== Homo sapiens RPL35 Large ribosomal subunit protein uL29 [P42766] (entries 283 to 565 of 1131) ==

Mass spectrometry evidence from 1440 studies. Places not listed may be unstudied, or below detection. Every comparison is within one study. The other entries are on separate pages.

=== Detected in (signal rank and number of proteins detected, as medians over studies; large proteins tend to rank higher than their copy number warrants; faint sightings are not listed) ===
• T cells; #440 of 3900 (6 studies, 110 to 1300)
• hTERT RPE-1 cells; #600 of 7100 (3 studies, 300 to 1300)
• cytotrophoblast progenitor cells; #380 of 2900 (1 study)
• pancreatic stroma; #320 of 2000 (1 study)
• A549 cells (Homo sapiens with Influenza B virus); #520 of 5300 (1 study)
• iPSC-derived neural stem cells; #280 of 1500 (1 study)
• TT cells; #650 of 8100 (1 study)
• endothelial colony forming cells; #660 of 8300 (1 study)
• CD4+CCR6+ T cells; #510 of 5000 (1 study)
• N/TERT keratinocytes; #500 of 4700 (1 study)
• ECRF24 cells; #420 of 3300 (1 study)
• HSB-2 cells; #420 of 3300 (1 study)
• head and neck squamous cell carcinoma tumor; #700 of 9200 (1 study)
• PEER cells; #430 of 3400 (1 study)
• epidermis; #320 of 1900 (3 studies, 220 to 570)
• RPTEC/TERT1 cells; #430 of 3300 (2 studies, 330 to 520)
• Caco-2 cells; #520 of 4900 (6 studies, 92 to 1500)
• colorectal tumor; #530 of 5100 (4 studies, 300 to 830)
• jejunal enteroids; #610 of 6700 (1 study)
• iPSC-derived podocytes; #430 of 3400 (1 study)
• iPSC-derived astrocytes; #610 of 6800 (4 studies, 160 to 1200)
• liver sinusoidal endothelial cells; #620 of 6800 (1 study)
• astrocytes; #520 of 4800 (2 studies, 480 to 550)
• hepatic progenitor cells; #440 of 3400 (1 study)
• Panc-1 cells; #560 of 5600 (8 studies, middle half 360 to 1000)
• THP-1 cells (Homo sapiens with Mycobacterium marinum); #420 of 3100 (1 study)
• brain microvascular endothelial cells; #530 of 4900 (5 studies, 310 to 600)
• olfactory bulb; #440 of 3300 (1 study)
• epidermal keratinocytes; #420 of 2900 (3 studies, 130 to 950)
• frontal lobe; #420 of 3000 (1 study)
• esophageal epithelium; #390 of 2500 (1 study)
• Caki-1 cells; #370 of 2200 (3 studies, 360 to 870)
• articular chondrocytes; #670 of 7200 (1 study)
• NCI-H23 cells; #580 of 5400 (2 studies, 140 to 1000)
• pancreatic islets; #540 of 4700 (3 studies, 240 to 1100)
• lung tumor; #570 of 5100 (4 studies, 250 to 940)
• T24 cells; #530 of 4400 (4 studies, 190 to 2900)
• endometrium; #500 of 4000 (1 study)
• colon organoids; #460 of 3300 (3 studies, 430 to 1100)
• neural stem cells; #740 of 8400 (2 studies, 280 to 1200)
• colon; #480 of 3500 (8 studies, middle half 370 to 610)
• T-ALL cells; #560 of 4800 (2 studies, 480 to 640)
• OMM2.5 cells; #470 of 3400 (1 study)
• bone marrow stromal cells; #440 of 2800 (2 studies, 250 to 620)
• AMO-1 cells; #520 of 3900 (2 studies, 340 to 690)
• colon cancer cells; #640 of 6100 (1 study)
• SU.86.86 cells; #740 of 7900 (1 study)
• bone marrow reticulocytes; #350 of 1700 (1 study)
• Expi293F cells; #480 of 3400 (1 study)
• H226 cells; #470 of 3100 (1 study)
• breast cell lines; #400 of 2300 (1 study)
• SK-N-SH cells; #480 of 3300 (1 study)
• C3A cells; #490 of 3400 (1 study)
• HaCaT cells; #400 of 2300 (10 studies, middle half 260 to 680)
• MIA PaCa-2 cells; #600 of 5100 (13 studies, middle half 260 to 780)
• KM12 cells; #630 of 5500 (2 studies, 250 to 1000)
• iPSC-derived neurons; #700 of 6800 (6 studies, 450 to 3400)
• alveolar type 2 epithelial cells; #440 of 2600 (1 study)
• SK-BR-3 cells; #640 of 5600 (3 studies, 460 to 2000)
• melanoma; #730 of 7300 (3 studies, 300 to 990)
• embryo; #300 of 1200 (1 study)
• SK-N-SH cells (Homo sapiens with West Nile virus); #490 of 3200 (1 study)
• CD4+ CAR-T cells; #620 of 5100 (1 study)
• mature monocyte-derived dendritic cells (Homo sapiens with human herpesvirus 2); #530 of 3800 (1 study)
• nasal epithelium ALI culture (Homo sapiens with Severe acute respiratory syndrome coronavirus 2); #570 of 4300 (1 study)
• HPNE cells; #610 of 4900 (1 study)
• Huh7 cells (Homo sapiens with MERS coronavirus); #720 of 6900 (1 study)
• lung alveoli; #360 of 1700 (1 study)
• intracellular in epithelial cells (Pseudomonas aeruginosa with Homo sapiens); #560 of 4200 (1 study)
• menstrual blood-derived mesenchymal stem cells; #310 of 1300 (1 study)
• naive T cells; #640 of 5400 (1 study)
• myoblasts; #450 of 2700 (2 studies, 260 to 650)
• Ewing sarcoma xenograft tumors (Homo sapiens with Mus musculus); #660 of 5600 (1 study)
• SK-N-SH cells (Homo sapiens with Japanese encephalitis virus); #500 of 3200 (1 study)
• PL45 cells; #440 of 2500 (1 study)
• transplanted colon organoids; #610 of 4700 (1 study)
• RPE1 cells; #480 of 2900 (5 studies, 170 to 920)
• air-liquid interface bronchial epithelial cultures (Homo sapiens with Rhinovirus C); #390 of 1900 (1 study)
• C1R cells; #420 of 2200 (1 study)
• iPSC-derived macrophages; #600 of 4500 (4 studies, 530 to 940)
• mesenchymal stem cells; #620 of 4800 (4 studies, 89 to 2000)
• THP-1 macrophages; #510 of 3200 (11 studies, middle half 370 to 790)
• U-87 MG cells; #640 of 5200 (4 studies, 260 to 1000)
• hepatic stellate cells; #720 of 6400 (1 study)
• Caki-2 cells; #410 of 2100 (2 studies, 400 to 430)
• nasal epithelium ALI culture; #590 of 4300 (1 study)
• tumor interstitial fluid; #430 of 2200 (1 study)
• WM239A cells; #770 of 7200 (1 study)
• HaCaT cells (Homo sapiens with Human alphaherpesvirus 1); #690 of 5800 (1 study)
• hTERT-BJ-5ta fibroblasts; #440 of 2300 (1 study)
• iPSC-derived neural stem cells (Homo sapiens with Dengue virus); #350 of 1500 (1 study)
• UMRC-2 cells; #450 of 2400 (1 study)
• monocyte-derived macrophages; #600 of 4300 (9 studies, middle half 500 to 1000)
• synovial fibroblasts; #590 of 4100 (2 studies, 270 to 910)
• H292 cells; #380 of 1700 (1 study)
• A-498 cells; #680 of 5300 (2 studies, 380 to 970)
• granulosa cells; #540 of 3400 (3 studies, 500 to 820)
• IMR-90 cells; #800 of 7500 (1 study)
• Huh7 cells (Homo sapiens with Severe acute respiratory syndrome coronavirus 2); #710 of 5900 (2 studies, 410 to 1000)
• carotid atherosclerotic plaque; #620 of 4400 (1 study)
• bone marrow mesenchymal progenitor cells; #550 of 3500 (1 study)
• HPB-ALL cells; #530 of 3200 (1 study)
• ascending colon; #440 of 2300 (1 study)
• T47D cells; #570 of 3800 (7 studies, 69 to 2100)
• CD34+ hematopoietic stem/progenitor cells; #780 of 7000 (1 study)
• synovial membrane; #780 of 7000 (1 study)
• iPSC-derived microglia; #630 of 4500 (2 studies, 580 to 680)
• NBL-S cells; #580 of 3900 (1 study)
• MKL-1 cells (Homo sapiens with Merkel cell polyomavirus); #590 of 3900 (1 study)
• skin fibroblasts; #600 of 4100 (8 studies, middle half 200 to 840)
• MDA-MB-231 cells; #610 of 4200 (39 studies, middle half 300 to 950)
• dermal lymphatic endothelial cells; #650 of 4600 (1 study)
• SK-N-SH cells (Homo sapiens with Severe acute respiratory syndrome coronavirus 2); #650 of 4600 (1 study)
• RMG-1 cells; #480 of 2500 (1 study)
• bone marrow plasma cells; #670 of 4900 (2 studies, 220 to 1100)
• monocyte-derived mature dendritic cells (Homo sapiens with Human alphaherpesvirus 2); #590 of 3900 (1 study)
• esophagus; #560 of 3400 (5 studies, 190 to 1200)
• podocytes; #470 of 2400 (1 study)
• iPSC-derived skeletal muscle cells; #320 of 1200 (1 study)
• enteroids; #760 of 6300 (1 study)
• SW480 and SW620 cells; #580 of 3700 (1 study)
• tonsil; #580 of 3600 (2 studies, 460 to 700)
• ovary; #580 of 3600 (2 studies, 480 to 680)
• WM-266-4 cells; #480 of 2500 (1 study)
• LNCaP cells; #680 of 5000 (8 studies, middle half 460 to 870)
• U2OS cells; #680 of 5000 (19 studies, middle half 490 to 1800)
• SUIT-2 cells; #470 of 2300 (2 studies, 380 to 560)
• glioblastoma cells; #690 of 5000 (6 studies, 510 to 960)
• breast tumor; #560 of 3200 (9 studies, middle half 420 to 1100)
• LS1034 cells; #870 of 7900 (1 study)
• PL-21 cells; #740 of 5700 (1 study)
• bone marrow mesenchymal stromal cells; #690 of 4800 (2 studies, 560 to 830)
• liver; #690 of 4800 (17 studies, middle half 590 to 1100)
• WPMY-1 cells; #550 of 3100 (1 study)
• lung airway cells; #390 of 1500 (1 study)
• low-density neutrophils; #570 of 3200 (1 study)
• lung; #560 of 3100 (9 studies, middle half 430 to 1100)
• A549 cells (Homo sapiens with Human adenovirus C serotype 5); #760 of 5600 (1 study)
• CD3+ T cells; #560 of 3100 (1 study)
• BT40 cells; #690 of 4600 (1 study)
• NT2-D1 cells; #700 of 4800 (1 study)
• SIG-M5 cells; #780 of 5800 (1 study)
• SaOS-2 cells; #750 of 5400 (2 studies, 590 to 900)
• LM3 cells; #740 of 5300 (1 study)
• KM12L4a cells; #770 of 5600 (1 study)
• CA1 region of hippocampus; #750 of 5300 (1 study)
• primary hepatocytes; #720 of 4900 (3 studies, 450 to 950)
• 22Rv1 cells; #740 of 5200 (7 studies, 140 to 1300)
• H1792 cells; #560 of 2900 (1 study)
• HLE-B3 cells; #700 of 4600 (1 study)
• HCC38 cells; #320 of 960 (1 study)
• Hs 766T cells; #510 of 2400 (2 studies, 450 to 570)
• ventricular zone; #530 of 2600 (1 study)
• adrenal gland; #840 of 6300 (3 studies, 640 to 1000)
• pancreatic cancer cells; #840 of 6300 (3 studies, 81 to 3100)
• thrombus; #510 of 2300 (1 study)
• HepAD38 cells; #700 of 4400 (1 study)
• iPSC-derived cardiac cells; #880 of 6800 (1 study)
• ALL-SIL cells; #610 of 3300 (1 study)
• placenta barrier model; #890 of 7000 (1 study)
• LOUCY cells; #640 of 3600 (1 study)
• mesangial cells; #880 of 6800 (1 study)
• SiHa cells (Homo sapiens with Human papillomavirus type 16); #670 of 3900 (1 study)
• Caco-2 cells (Homo sapiens with Severe acute respiratory syndrome coronavirus 2); #770 of 5100 (4 studies, 300 to 2000)
• organotypic epidermis; #880 of 6700 (1 study)
• bronchial epithelial cells (Homo sapiens with Severe acute respiratory syndrome coronavirus 2); #790 of 5400 (1 study)
• thymus; #600 of 3100 (1 study)
• Huh7 cells (Homo sapiens with SARS coronavirus); #870 of 6500 (1 study)
• H1688 cells; #500 of 2200 (1 study)
• HL-60 cells; #730 of 4600 (6 studies, 280 to 2800)
• perirhinal cortex; #760 of 4900 (1 study)
• SKM-1 cells; #840 of 6000 (1 study)
• ACH-3P cells; #560 of 2600 (1 study)
• embryonic stem cells; #920 of 7100 (6 studies, 43 to 1200)
• outer foreskin; #270 of 600 (1 study)
• NLF cells; #660 of 3600 (1 study)
• myocardium; #580 of 2800 (1 study)
• Mono-Mac-6 cells; #850 of 6000 (1 study)
• C-33 A cells; #410 of 1400 (1 study)
• KARPAS-45 cells; #640 of 3400 (1 study)
• mature scar; #420 of 1400 (1 study)
• RPMI-8226 cells; #870 of 6200 (2 studies, 620 to 1100)
• PC-3 cells; #890 of 6400 (9 studies, middle half 580 to 1500)
• jejunal mucosa; #890 of 6400 (1 study)
• N/TERT-1 keratinocytes; #920 of 6900 (1 study)
• HCT-15 cells; #850 of 5900 (2 studies, 140 to 1600)
• fibroblastic foci; #500 of 2000 (2 studies, 340 to 650)
• OCI-AML2 cells; #810 of 5200 (2 studies, 210 to 1400)
• SNU-387 cells; #890 of 6300 (2 studies, 200 to 1600)
• keratinocytes; #720 of 4100 (6 studies, 160 to 1100)
• gastric tumor tissue immune cells; #460 of 1600 (1 study)
• bronchial epithelial cells; #690 of 3700 (3 studies, 190 to 780)
• CD8+ T cells; #580 of 2600 (3 studies, 280 to 770)
• NALM-6 cells; #1000 of 8100 (1 study)
• SK-OV-3 cells; #720 of 3900 (3 studies, 290 to 740)
• A549 cells (Homo sapiens with Severe acute respiratory syndrome coronavirus 2); #740 of 4100 (4 studies, 240 to 1100)
• peripheral blood AML blasts; #860 of 5500 (1 study)
• differentiated neurons; #660 of 3200 (1 study)
• cortical neurons; #540 of 2200 (1 study)
• hepatocyte spheroids; #660 of 3200 (3 studies, 590 to 1100)
• hepatocytes; #700 of 3500 (7 studies, 390 to 1100)
• iPSC-derived astrocytes (Homo sapiens with JC polyomavirus); #1000 of 7600 (1 study)
• epidermis of skin equivalent; #710 of 3700 (1 study)
• cardiac fibroblasts; #580 of 2400 (1 study)
• myoblasts (Homo sapiens with Zika virus); #680 of 3300 (1 study)
• DKFZ-BT40 cells; #890 of 5600 (1 study)
• cortical plate; #600 of 2600 (1 study)
• maternal-fetal contact region; #410 of 1200 (1 study)
• cerebral organoids; #930 of 6100 (7 studies, 310 to 2500)
• pheochromocytoma cells; #720 of 3600 (1 study)
• intervertebral disc; #450 of 1400 (1 study)
• HBEC3-KT cells; #820 of 4600 (1 study)
• glioblastoma stem cells; #650 of 2900 (2 studies, 510 to 800)
• CHME3 cells; #740 of 3800 (1 study)
• memory T cells; #900 of 5500 (1 study)
• BT-20 cells; #940 of 6000 (2 studies, 100 to 1800)
• gastric tumor tissue; #470 of 1500 (1 study)
• kidney organoids; #760 of 3800 (2 studies, 340 to 1200)
• conventional CD4+ T cells; #670 of 3000 (1 study)
• cerebral cortex; #910 of 5500 (5 studies, 760 to 1200)
• cancer-associated fibroblasts; #1000 of 6700 (2 studies, 460 to 1600)
• liver spheroids; #750 of 3700 (2 studies, 670 to 840)
• MRC-5 cells; #850 of 4700 (2 studies, 220 to 1500)
• iPS cells; #720 of 3400 (5 studies, 120 to 2300)
• AsPC-1 cells; #790 of 4000 (3 studies, 700 to 1100)
• AC16 cells (Homo sapiens with Severe acute respiratory syndrome coronavirus 2); #830 of 4400 (1 study)
• GP2d cells; #990 of 6200 (1 study)
• regulatory T cells; #700 of 3100 (1 study)
• UM-UC-3 cells; #810 of 4100 (2 studies, 300 to 1300)
• NCI-H838 cells; #710 of 3100 (1 study)
• bronchial epithelial cells (Homo sapiens with Severe acute respiratory syndrome-related coronavirus); #930 of 5400 (1 study)
• Huh1 cells; #980 of 5900 (2 studies, 120 to 1800)
• fibroblasts (Homo sapiens with human cytomegalovirus); #1000 of 6600 (1 study)
• amniotic fluid cells; #600 of 2200 (2 studies, 160 to 1000)
• peripheral blood leukocytes; #820 of 4100 (1 study)
• honeycomb cyst airway; #770 of 3500 (1 study)
• SeAx cells; #770 of 3500 (1 study)
• A549 cells (Homo sapiens with Simian adenovirus Y25 with Severe acute respiratory syndrome coronavirus 2); #1000 of 6400 (1 study)
• bile duct; #390 of 880 (1 study)
• BT-549 cells; #1100 of 7000 (3 studies, 200 to 1400)
• HK-2 cells (Homo sapiens with Severe acute respiratory syndrome coronavirus 2); #880 of 4300 (1 study)
• breast lobules; #400 of 900 (1 study)
• MM6 cells; #1000 of 5900 (1 study)
• iPSC-derived cardiomyocytes; #920 of 4700 (6 studies, 660 to 2000)
• uterine fluid; #670 of 2400 (1 study)
• monocyte-derived mature dendritic cells; #850 of 3900 (1 study)
• 1BR3-hTERT cells; #1200 of 7400 (1 study)
• ovarian clear cell carcinoma cells; #1100 of 6100 (1 study)
• inner foreskin; #340 of 580 (1 study)
• SNU-475 cells; #440 of 1000 (1 study)
• cardiac organoids; #1000 of 5200 (2 studies, 640 to 1400)
• appendix; #630 of 2000 (1 study)
• neuroblastoma cells; #560 of 1600 (3 studies, 270 to 730)
• dermal microvascular endothelial cells; #1200 of 6700 (2 studies, 190 to 2100)
• placenta; #640 of 2100 (2 studies, 470 to 810)
• MO3.13 cells; #540 of 1400 (2 studies, 380 to 690)
• jejunal enterocytes; #1100 of 6200 (1 study)
• RS4;11 cells; #1100 of 5800 (1 study)
• Capan-2 cells; #700 of 2400 (3 studies, 500 to 1000)
• MDA-MB-468 cells; #1100 of 5600 (5 studies, 440 to 1700)
• peripheral blood leukemia cells; #1100 of 5600 (3 studies, 710 to 1100)
• subcutaneous adipose tissue; #900 of 3900 (3 studies, 530 to 1700)
• cultured adipocytes; #1100 of 6000 (1 study)
• thyroid; #640 of 1900 (3 studies, 600 to 910)
• osteoblasts; #1200 of 7100 (1 study)
• ARPE-19 cells; #1200 of 6600 (2 studies, 210 to 2200)
• kidney tubular epithelial cells; #1400 of 9200 (1 study)
• anus; #740 of 2600 (1 study)
• LNCaP-abl cells; #640 of 1900 (1 study)
• CHLA-266 cells; #770 of 2700 (1 study)
• differentiated SH-SY5Y cells; #540 of 1300 (1 study)
• CFPAC-1 cells; #690 of 2200 (2 studies, 620 to 760)
• skin dermal-epidermal junction; #450 of 920 (1 study)
• coronary artery endothelial cells; #1000 of 4700 (3 studies, 180 to 2100)
• KCNR cells; #1400 of 8700 (1 study)
• substantia nigra; #1000 of 4800 (3 studies, 480 to 1700)
• NCI-H1568 cells; #1300 of 7200 (1 study)
• MCF7-TR cells; #540 of 1300 (1 study)
• heart; #790 of 2800 (5 studies, 340 to 870)
• OE33 cells; #1000 of 4600 (2 studies, 540 to 1500)
• ME-1 cells; #1200 of 5800 (1 study)
• MDA-MB-436 cells; #610 of 1600 (1 study)
• monocyte-derived mature dendritic cells (Homo sapiens with Human alphaherpesvirus 1); #960 of 3900 (1 study)